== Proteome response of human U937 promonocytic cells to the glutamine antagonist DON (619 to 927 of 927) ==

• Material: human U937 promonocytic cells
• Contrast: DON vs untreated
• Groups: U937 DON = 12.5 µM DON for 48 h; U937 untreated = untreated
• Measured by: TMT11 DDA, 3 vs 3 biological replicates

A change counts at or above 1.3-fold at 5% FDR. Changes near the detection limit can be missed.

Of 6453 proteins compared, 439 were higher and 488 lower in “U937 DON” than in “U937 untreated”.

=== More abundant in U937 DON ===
gene	name	factor	same_direction_in
HSDL2	Hydroxysteroid dehydrogenase-like protein 2	1.3-fold	3/3
SACM1L	Phosphatidylinositol-3-phosphatase SAC1	1.3-fold	3/3
ITGAL	Integrin alpha-L	1.3-fold	3/3
ABHD11	sn-1-specific diacylglycerol lipase ABHD11	1.3-fold	3/3
GCAT	2-amino-3-ketobutyrate coenzyme A ligase, mitochondrial	1.3-fold	3/3
LNPK	Endoplasmic reticulum junction formation protein lunapark	1.3-fold	3/3
SLC35A4	SLC35A4 upstream open reading frame protein	1.3-fold	3/3
EEF1AKMT2	EEF1A lysine methyltransferase 2	1.3-fold	3/3
LPCAT4	Lysophospholipid acyltransferase LPCAT4	1.3-fold	3/3
GALNT2	Polypeptide N-acetylgalactosaminyltransferase 2	1.3-fold	3/3
PARP2	Poly [ADP-ribose] polymerase 2	1.3-fold	3/3
CLK1	Dual specificity protein kinase CLK1	1.3-fold	3/3
ICAM1	Intercellular adhesion molecule 1	1.3-fold	3/3
IFT27	Intraflagellar transport protein 27 homolog	1.3-fold	3/3
ELAVL4	ELAV-like protein 4	1.3-fold	3/3
KIF22	Kinesin-like protein KIF22	1.3-fold	3/3
TBXAS1	Thromboxane-A synthase	1.3-fold	3/3
GNB1	Guanine nucleotide-binding protein G(I)/G(S)/G(T) subunit beta-1	1.3-fold	3/3
MGAT5	Alpha-1,6-mannosylglycoprotein 6-beta-N-acetylglucosaminyltransferase A	1.3-fold	3/3
LONP1	Lon protease homolog, mitochondrial	1.3-fold	3/3
GXYLT1	Glucoside xylosyltransferase 1	1.3-fold	3/3
RGS19	Regulator of G-protein signaling 19	1.3-fold	3/3
FAF2	FAS-associated factor 2	1.3-fold	3/3
L3HYPDH	Trans-3-hydroxy-L-proline dehydratase	1.3-fold	3/3
ATP1A3	Sodium/potassium-transporting ATPase subunit alpha-3	1.3-fold	3/3
SLC30A9	Proton-coupled zinc antiporter SLC30A9, mitochondrial	1.3-fold	3/3
MGME1	Mitochondrial genome maintenance exonuclease 1	1.3-fold	3/3
ARL8B	ADP-ribosylation factor-like protein 8B	1.3-fold	3/3
MANF	Mesencephalic astrocyte-derived neurotrophic factor	1.3-fold	3/3
NIPSNAP2	Protein NipSnap homolog 2	1.3-fold	3/3
GTSE1	G2 and S phase-expressed protein 1	1.3-fold	3/3
RMND1	Required for meiotic nuclear division protein 1 homolog	1.3-fold	3/3
ATP5PO	ATP synthase peripheral stalk subunit OSCP, mitochondrial	1.3-fold	3/3
TMEM126A	Transmembrane protein 126A	1.3-fold	3/3
H3Y2	Histone H3.X	1.3-fold	2/2
ETFA	Electron transfer flavoprotein subunit alpha, mitochondrial	1.3-fold	3/3
PDS5B	Sister chromatid cohesion protein PDS5 homolog B	1.3-fold	3/3
SLC2A3	Solute carrier family 2, facilitated glucose transporter member 3	1.3-fold	3/3
COX6C	Cytochrome c oxidase subunit 6C	1.3-fold	3/3
ME3	NADP-dependent malic enzyme, mitochondrial	1.3-fold	3/3
CENPB	Major centromere autoantigen B	1.3-fold	3/3
STX18	Syntaxin-18	1.3-fold	3/3
RIGI	Antiviral innate immune response receptor RIG-I	1.3-fold	3/3
ARHGEF40	Rho guanine nucleotide exchange factor 40	1.3-fold	3/3
KDSR	3-ketodihydrosphingosine reductase	1.3-fold	3/3
CYB5R1	NADH-cytochrome b5 reductase 1	1.3-fold	3/3
PCYOX1L	Prenylcysteine oxidase 1-like	1.3-fold	3/3
ELMOD2	ELMO domain-containing protein 2	1.3-fold	3/3
RBMXL1	RNA binding motif protein, X-linked-like-1	1.3-fold	3/3
STT3B	Dolichyl-diphosphooligosaccharide--protein glycosyltransferase subunit STT3B	1.3-fold	3/3
DMAP1	DNA methyltransferase 1-associated protein 1	1.3-fold	3/3
THYN1	Thymocyte nuclear protein 1	1.3-fold	3/3
ICAM3	Intercellular adhesion molecule 3	1.3-fold	3/3
NSDHL	Sterol-4-alpha-carboxylate 3-dehydrogenase, decarboxylating	1.3-fold	3/3
HADH	Hydroxyacyl-coenzyme A dehydrogenase, mitochondrial	1.3-fold	3/3
IRAG2	Inositol 1,4,5-triphosphate receptor associated 2	1.3-fold	3/3
ASRGL1	Isoaspartyl peptidase/L-asparaginase	1.3-fold	3/3
KCTD15	BTB/POZ domain-containing protein KCTD15	1.3-fold	3/3
LRRC57	Leucine-rich repeat-containing protein 57	1.3-fold	3/3
MGST2	Microsomal glutathione S-transferase 2	1.3-fold	3/3
VIM	Vimentin	1.3-fold	3/3
SPCS3	Signal peptidase complex subunit 3	1.3-fold	3/3
IDH3G	Isocitrate dehydrogenase [NAD] subunit gamma, mitochondrial	1.3-fold	3/3
MECP2	Methyl-CpG-binding protein 2	1.3-fold	3/3
SYNE3	Nesprin-3	1.3-fold	3/3
LRRC8D	Volume-regulated anion channel subunit LRRC8D	1.3-fold	3/3
GNB2	Guanine nucleotide-binding protein G(I)/G(S)/G(T) subunit beta-2	1.3-fold	3/3
MRPS17	Small ribosomal subunit protein uS17m	1.3-fold	3/3
CAMK2D	Calcium/calmodulin-dependent protein kinase type II subunit delta	1.3-fold	3/3
THEM4	Acyl-coenzyme A thioesterase THEM4	1.3-fold	3/3
TMEM205	Transmembrane protein 205	1.3-fold	3/3
NRAS	GTPase NRas	1.3-fold	3/3
UHRF2	E3 ubiquitin-protein ligase UHRF2	1.3-fold	3/3
MCAT	Malonyl-CoA-acyl carrier protein transacylase, mitochondrial	1.3-fold	3/3
HMGCL	Hydroxymethylglutaryl-CoA lyase, mitochondrial	1.3-fold	3/3
ABCF1	ATP-binding cassette sub-family F member 1	1.3-fold	3/3
LAMP2	Lysosome-associated membrane glycoprotein 2	1.3-fold	3/3
MITD1	MIT domain-containing protein 1	1.3-fold	3/3
PDP1	[Pyruvate dehydrogenase [acetyl-transferring]]-phosphatase 1, mitochondrial	1.3-fold	3/3
PRDX4	Peroxiredoxin-4	1.3-fold	3/3
MTCH2	Mitochondrial carrier homolog 2	1.3-fold	3/3
PIP4P1	Type 1 phosphatidylinositol 4,5-bisphosphate 4-phosphatase	1.3-fold	3/3
CYB5A	Cytochrome b5	1.3-fold	3/3
STX4	Syntaxin-4	1.3-fold	3/3
LPGAT1	Acyl-CoA:lysophosphatidylglycerol acyltransferase 1	1.3-fold	3/3
MPHOSPH8	M-phase phosphoprotein 8	1.3-fold	3/3
ATG4C	Cysteine protease ATG4C	1.3-fold	3/3
TBL2	Transducin beta-like protein 2	1.3-fold	3/3
LYN	Tyrosine-protein kinase Lyn	1.3-fold	3/3
SEC61G	Protein transport protein Sec61 subunit gamma	1.3-fold	3/3
UCK1	Uridine-cytidine kinase 1	1.3-fold	3/3
ARID4A	AT-rich interactive domain-containing protein 4A	1.3-fold	3/3
OAS3	2'-5'-oligoadenylate synthase 3	1.3-fold	3/3
MCCC1	Methylcrotonoyl-CoA carboxylase subunit alpha, mitochondrial	1.3-fold	3/3
CBX5	Chromobox protein homolog 5	1.3-fold	3/3
FAM210A	Protein FAM210A	1.3-fold	3/3
PDIA6	Protein disulfide-isomerase A6	1.3-fold	3/3
PSPC1	Paraspeckle component 1	1.3-fold	3/3
MAN1A2	Mannosyl-oligosaccharide 1,2-alpha-mannosidase IB	1.3-fold	3/3
SEPTIN1	Septin-1	1.3-fold	3/3
FAM76B	Protein FAM76B	1.3-fold	3/3
GMPPB	Mannose-1-phosphate guanylyltransferase catalytic subunit beta	1.3-fold	3/3
HSD17B12	Very-long-chain 3-oxoacyl-CoA reductase	1.3-fold	3/3
CYB5R3	NADH-cytochrome b5 reductase 3	1.3-fold	3/3
TGOLN2	Trans-Golgi network integral membrane protein 2	1.3-fold	3/3
GMPPA	Mannose-1-phosphate guanylyltransferase regulatory subunit alpha	1.3-fold	3/3
TMT1B	Thiol S-methyltransferase TMT1B	1.3-fold	3/3
PDIA5	Protein disulfide-isomerase A5	1.3-fold	3/3
MTX2	Metaxin-2	1.3-fold	3/3
NDUFAF4	NADH dehydrogenase [ubiquinone] 1 alpha subcomplex assembly factor 4	1.3-fold	3/3
EMC7	Endoplasmic reticulum membrane protein complex subunit 7	1.3-fold	3/3
PARP9	Protein mono-ADP-ribosyltransferase PARP9	1.3-fold	3/3
ZFC3H1	Zinc finger C3H1 domain-containing protein	1.3-fold	3/3
DHRS11	Dehydrogenase/reductase SDR family member 11	1.3-fold	3/3
DLST	Dihydrolipoyllysine-residue succinyltransferase component of 2-oxoglutarate dehydrogenase complex, mitochondrial	1.3-fold	3/3
PTGR2	Prostaglandin reductase 2	1.3-fold	3/3
MTFP1	Mitochondrial fission process protein 1	1.3-fold	3/3
ATP1B3	Sodium/potassium-transporting ATPase subunit beta-3	1.3-fold	3/3
SUN2	SUN domain-containing protein 2	1.3-fold	3/3
LAMTOR3	Ragulator complex protein LAMTOR3	1.3-fold	2/2
FBXL20	F-box/LRR-repeat protein 20	1.3-fold	3/3
CARD9	Caspase recruitment domain-containing protein 9	1.3-fold	3/3
TMEM97	Sigma intracellular receptor 2	1.3-fold	3/3
NUP210	Nuclear pore membrane glycoprotein 210	1.3-fold	3/3
AHCTF1	Protein ELYS	1.3-fold	3/3
NAGK	N-acetyl-D-glucosamine kinase	1.3-fold	3/3
NNT	NAD(P) transhydrogenase, mitochondrial	1.3-fold	3/3
ASAH1	Acid ceramidase	1.3-fold	3/3
TMED7	Transmembrane emp24 domain-containing protein 7	1.3-fold	3/3
PIGS	GPI-anchor transamidase component PIGS	1.3-fold	3/3

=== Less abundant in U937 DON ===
symbol	protein_name	factor	same_direction_in
LIMA1	LIM domain and actin-binding protein 1	1.4-fold	3/3
BRD9	Bromodomain-containing protein 9	1.4-fold	3/3
CNOT2	CCR4-NOT transcription complex subunit 2	1.4-fold	3/3
SNAP23	Synaptosomal-associated protein 23	1.4-fold	3/3
DMXL2	DmX-like protein 2	1.4-fold	3/3
IRAK3	Interleukin-1 receptor-associated kinase 3	1.4-fold	3/3
UCK2	Uridine-cytidine kinase 2	1.4-fold	3/3
CRYBG1	Beta/gamma crystallin domain-containing protein 1	1.4-fold	3/3
COX7B	Cytochrome c oxidase subunit 7B, mitochondrial	1.4-fold	3/3
PICALM	Phosphatidylinositol-binding clathrin assembly protein	1.4-fold	3/3
CAB39	Calcium-binding protein 39	1.4-fold	3/3
RPL12	Large ribosomal subunit protein uL11	1.4-fold	3/3
CNBP	CCHC-type zinc finger nucleic acid binding protein	1.4-fold	3/3
SYF2	Pre-mRNA-splicing factor SYF2	1.4-fold	3/3
RPL27	Large ribosomal subunit protein eL27	1.4-fold	3/3
SLC1A5	Neutral amino acid transporter B(0)	1.4-fold	3/3
ZNRD2	Protein ZNRD2	1.4-fold	3/3
CCDC124	Coiled-coil domain-containing protein 124	1.4-fold	3/3
RPS25	Small ribosomal subunit protein eS25	1.4-fold	3/3
ATP6AP2	Renin receptor	1.4-fold	3/3
DNAAF5	Dynein axonemal assembly factor 5	1.4-fold	3/3
BRD8	Bromodomain-containing protein 8	1.4-fold	3/3
PNP	Purine nucleoside phosphorylase	1.4-fold	3/3
DDX10	Probable ATP-dependent RNA helicase DDX10	1.4-fold	3/3
BTF3L4	Transcription factor BTF3 homolog 4	1.4-fold	3/3
RPL18A	Large ribosomal subunit protein eL20	1.4-fold	3/3
SMAP	Small acidic protein	1.4-fold	3/3
FAR1	Fatty acyl-CoA reductase 1	1.4-fold	3/3
CDV3	Protein CDV3 homolog	1.4-fold	3/3
TUBGCP4	Gamma-tubulin complex component 4	1.4-fold	3/3
C15orf39	Uncharacterized protein C15orf39	1.4-fold	3/3
GTPBP10	GTP-binding protein 10	1.4-fold	3/3
SPART	Spartin	1.4-fold	3/3
DDA1	DET1- and DDB1-associated protein 1	1.4-fold	3/3
FTSJ1	tRNA (cytidine(32)/guanosine(34)-2'-O)-methyltransferase	1.4-fold	3/3
PPP2R1B	Serine/threonine-protein phosphatase 2A 65 kDa regulatory subunit A beta isoform	1.4-fold	3/3
EYA3	Protein phosphatase EYA3	1.4-fold	3/3
SPTBN1	Spectrin beta chain, non-erythrocytic 1	1.4-fold	3/3
PPP1R9B	Neurabin-2	1.4-fold	3/3
GTF2A2	Transcription initiation factor IIA subunit 2	1.4-fold	3/3
PALM2AKAP2	PALM2-AKAP2 fusion protein	1.4-fold	3/3
MRPL54	Large ribosomal subunit protein mL54	1.4-fold	3/3
TRUB2	Pseudouridylate synthase TRUB2, mitochondrial	1.4-fold	3/3
RPS18	Small ribosomal subunit protein uS13	1.4-fold	3/3
MTREX	Exosome RNA helicase MTR4	1.4-fold	3/3
IMP3	U3 small nucleolar ribonucleoprotein protein IMP3	1.4-fold	3/3
SNRPB2	U2 small nuclear ribonucleoprotein B''	1.4-fold	3/3
PUM2	Pumilio homolog 2	1.4-fold	3/3
UIMC1	BRCA1-A complex subunit RAP80	1.4-fold	3/3
RPS15A	Small ribosomal subunit protein uS8	1.4-fold	3/3
RB1CC1	RB1-inducible coiled-coil protein 1	1.4-fold	3/3
ALDOA	Fructose-bisphosphate aldolase A	1.4-fold	3/3
CHMP5	Charged multivesicular body protein 5	1.4-fold	3/3
ZNF516	Zinc finger protein 516	1.4-fold	3/3
RPLP0	Large ribosomal subunit protein uL10	1.4-fold	3/3
RPL35	Large ribosomal subunit protein uL29	1.4-fold	3/3
NUFIP1	FMR1-interacting protein NUFIP1	1.4-fold	3/3
PIAS1	E3 SUMO-protein ligase PIAS1	1.4-fold	3/3
NOM1	Nucleolar MIF4G domain-containing protein 1	1.4-fold	3/3
MEA1	Male-enhanced antigen 1	1.4-fold	3/3
DCAF15	DDB1- and CUL4-associated factor 15	1.4-fold	3/3
HSPA8	Heat shock cognate 71 kDa protein	1.4-fold	3/3
RPL10A	Large ribosomal subunit protein uL1	1.4-fold	3/3
ECD	Protein ecdysoneless homolog	1.4-fold	3/3
DHX37	Probable ATP-dependent RNA helicase DHX37	1.4-fold	3/3
PUM1	Pumilio homolog 1	1.4-fold	3/3
RPL8	Large ribosomal subunit protein uL2	1.4-fold	3/3
NUDCD3	NudC domain-containing protein 3	1.4-fold	3/3
KDM3B	Lysine-specific demethylase 3B	1.4-fold	3/3
UTP18	U3 small nucleolar RNA-associated protein 18 homolog	1.4-fold	3/3
REXO4	RNA exonuclease 4	1.4-fold	3/3
SCAF8	SR-related and CTD-associated factor 8	1.4-fold	3/3
DDX24	ATP-dependent RNA helicase DDX24	1.4-fold	3/3
SH3BGRL3	SH3 domain-binding glutamic acid-rich-like protein 3	1.4-fold	3/3
RPS7	Small ribosomal subunit protein eS7	1.4-fold	3/3
GIGYF1	GRB10-interacting GYF protein 1	1.3-fold	3/3
AHSA1	Activator of 90 kDa heat shock protein ATPase homolog 1	1.3-fold	3/3
KIAA0930	Uncharacterized protein KIAA0930	1.3-fold	3/3
RAD21	Double-strand-break repair protein rad21 homolog	1.3-fold	3/3
IPO7	Importin-7	1.3-fold	3/3
ZHX1	Zinc fingers and homeoboxes protein 1	1.3-fold	3/3
ARHGDIA	Rho GDP-dissociation inhibitor 1	1.3-fold	3/3
WWP2	NEDD4-like E3 ubiquitin-protein ligase WWP2	1.3-fold	3/3
RPL27A	Large ribosomal subunit protein uL15	1.3-fold	3/3
RPL7A	Large ribosomal subunit protein eL8	1.3-fold	3/3
TFRC	Transferrin receptor protein 1	1.3-fold	3/3
MRTO4	mRNA turnover protein 4 homolog	1.3-fold	3/3
POLE3	DNA polymerase epsilon subunit 3	1.3-fold	3/3
MYBBP1A	Myb-binding protein 1A	1.3-fold	3/3
CHMP4B	Charged multivesicular body protein 4b	1.3-fold	3/3
TBRG4	FAST kinase domain-containing protein 4	1.3-fold	3/3
NOLC1	Nucleolar and coiled-body phosphoprotein 1	1.3-fold	3/3
RPL22	Large ribosomal subunit protein eL22	1.3-fold	3/3
RPAP2	Putative RNA polymerase II subunit B1 CTD phosphatase RPAP2	1.3-fold	3/3
IMP4	U3 small nucleolar ribonucleoprotein protein IMP4	1.3-fold	3/3
PPP3CB	Serine/threonine-protein phosphatase 2B catalytic subunit beta isoform	1.3-fold	3/3
TMOD3	Tropomodulin-3	1.3-fold	3/3
RSRC2	Arginine/serine-rich coiled-coil protein 2	1.3-fold	3/3
RPL3	Large ribosomal subunit protein uL3	1.3-fold	3/3
MAK16	Protein MAK16 homolog	1.3-fold	3/3
PRRC2C	Protein PRRC2C	1.3-fold	3/3
ADI1	Acireductone dioxygenase	1.3-fold	3/3
SRP68	Signal recognition particle subunit SRP68	1.3-fold	3/3
CLUH	Clustered mitochondria protein homolog	1.3-fold	3/3
FASN	Fatty acid synthase	1.3-fold	3/3
SRP72	Signal recognition particle subunit SRP72	1.3-fold	3/3
RPS10	Small ribosomal subunit protein eS10	1.3-fold	3/3
NFYA	Nuclear transcription factor Y subunit alpha	1.3-fold	3/3
TMA7	Translation machinery-associated protein 7	1.3-fold	3/3
SON	Protein SON	1.3-fold	3/3
ZMAT2	Zinc finger matrin-type protein 2	1.3-fold	3/3
H1-10	Histone H1.10	1.3-fold	3/3
YEATS4	YEATS domain-containing protein 4	1.3-fold	3/3
RPL5	Large ribosomal subunit protein uL18	1.3-fold	3/3
ANTXR2	Anthrax toxin receptor 2	1.3-fold	3/3
CST7	Cystatin-F	1.3-fold	3/3
PLD3	5'-3' exonuclease PLD3	1.3-fold	3/3
OXA1L	Mitochondrial inner membrane protein OXA1L	1.3-fold	3/3
NACC1	Nucleus accumbens-associated protein 1	1.3-fold	3/3
NDC80	Kinetochore protein NDC80 homolog	1.3-fold	3/3
HCLS1	Hematopoietic lineage cell-specific protein	1.3-fold	3/3
NAF1	H/ACA ribonucleoprotein complex non-core subunit NAF1	1.3-fold	3/3
NDE1	Nuclear distribution protein nudE homolog 1	1.3-fold	3/3
CD74	HLA class II histocompatibility antigen gamma chain	1.3-fold	3/3
TFB1M	Dimethyladenosine transferase 1, mitochondrial	1.3-fold	3/3
CDC40	Pre-mRNA-processing factor 17	1.3-fold	3/3
NUF2	Kinetochore protein Nuf2	1.3-fold	3/3
RPL23A	Large ribosomal subunit protein uL23	1.3-fold	3/3
TALDO1	Transaldolase	1.3-fold	3/3
ZNF185	Zinc finger protein 185	1.3-fold	3/3
WDR12	Ribosome biogenesis protein WDR12	1.3-fold	3/3
RPS27	Small ribosomal subunit protein eS27	1.3-fold	3/3
RACK1	Small ribosomal subunit protein RACK1	1.3-fold	3/3
PDCL3	Phosducin-like protein 3	1.3-fold	3/3
STMN1	Stathmin	1.3-fold	3/3
PCNA	Proliferating cell nuclear antigen	1.3-fold	3/3
CREB1	Cyclic AMP-responsive element-binding protein 1	1.3-fold	3/3
MTM1	Myotubularin	1.3-fold	3/3
SNW1	SNW domain-containing protein 1	1.3-fold	3/3
S100A9	Protein S100-A9	1.3-fold	3/3
GATAD2A	Transcriptional repressor p66-alpha	1.3-fold	3/3
S1PR4	Sphingosine 1-phosphate receptor 4	1.3-fold	3/3
RABGGTB	Geranylgeranyl transferase type-2 subunit beta	1.3-fold	3/3
AP2S1	AP-2 complex subunit sigma	1.3-fold	3/3
UTP11	Probable U3 small nucleolar RNA-associated protein 11	1.3-fold	3/3
HSPA1B	Heat shock 70 kDa protein 1B	1.3-fold	3/3
LDHA	L-lactate dehydrogenase A chain	1.3-fold	3/3
UTP25	U3 small nucleolar RNA-associated protein 25 homolog	1.3-fold	3/3
PRDM2	PR domain zinc finger protein 2	1.3-fold	3/3
DCAF11	DDB1- and CUL4-associated factor 11	1.3-fold	3/3
BSDC1	BSD domain-containing protein 1	1.3-fold	3/3
CUL1	Cullin-1	1.3-fold	3/3
VAMP8	Vesicle-associated membrane protein 8	1.3-fold	3/3
GSE1	Genetic suppressor element 1	1.3-fold	3/3
TSC22D2	TSC22 domain family protein 2	1.3-fold	3/3
MRPL34	Large ribosomal subunit protein bL34m	1.3-fold	3/3
PPP1R14B	Protein phosphatase 1 regulatory subunit 14B	1.3-fold	3/3
ISCU	Iron-sulfur cluster assembly enzyme ISCU	1.3-fold	3/3
ILF3	Interleukin enhancer-binding factor 3	1.3-fold	3/3
NUDC	Nuclear migration protein nudC	1.3-fold	3/3
SDAD1	Protein SDA1 homolog	1.3-fold	3/3
TPK1	Thiamine pyrophosphokinase 1	1.3-fold	3/3
CLPX	ATP-dependent clpX-like chaperone, mitochondrial	1.3-fold	3/3
AHNAK	Neuroblast differentiation-associated protein AHNAK	1.3-fold	3/3
HECTD1	E3 ubiquitin-protein ligase HECTD1	1.3-fold	3/3
GIGYF2	GRB10-interacting GYF protein 2	1.3-fold	3/3
MOB1B	MOB kinase activator 1B	1.3-fold	3/3
UQCR10	Cytochrome b-c1 complex subunit 9	1.3-fold	3/3
TIMP1	Metalloproteinase inhibitor 1	1.3-fold	3/3
SMG9	Nonsense-mediated mRNA decay factor SMG9	1.3-fold	3/3
RPL26	Large ribosomal subunit protein uL24	1.3-fold	3/3
POLR1B	DNA-directed RNA polymerase I subunit RPA2	1.3-fold	3/3
TRERF1	Transcriptional-regulating factor 1	1.3-fold	3/3
STUB1	E3 ubiquitin-protein ligase CHIP	1.3-fold	3/3
CEP76	Centrosomal protein of 76 kDa	1.3-fold	3/3
TPI1	Triosephosphate isomerase	1.3-fold	3/3
HSP90AB1	Heat shock protein HSP 90-beta	1.3-fold	3/3
NOC4L	Nucleolar complex protein 4 homolog	1.3-fold	3/3
PAIP1	Polyadenylate-binding protein-interacting protein 1	1.3-fold	3/3